Snrnp35 (U11/U12 small nuclear ribonucleoprotein 35 kDa protein) in Rattus norvegicus

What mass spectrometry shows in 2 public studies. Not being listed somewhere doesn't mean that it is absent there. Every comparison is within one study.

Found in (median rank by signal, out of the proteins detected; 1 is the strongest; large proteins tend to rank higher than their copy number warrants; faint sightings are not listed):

- INS-1E cells — #5300 of 10000 (1 study)

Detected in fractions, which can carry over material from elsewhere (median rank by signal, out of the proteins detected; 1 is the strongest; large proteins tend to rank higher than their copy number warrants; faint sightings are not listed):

- INS-1E cells, nucleus — #2000 of 9300 (1 study)

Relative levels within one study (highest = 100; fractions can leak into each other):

- fractions of INS-1E cells: nucleus 100, membranes 20, whole 16

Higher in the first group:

- lung tissue of rats | 3 h after oleic acid vs before treatment | 1.9× (n=3)

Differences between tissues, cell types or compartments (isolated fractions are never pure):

- Rattus norvegicus INS-1E cells | nucleus vs total lysate | 5.7× higher (n=3)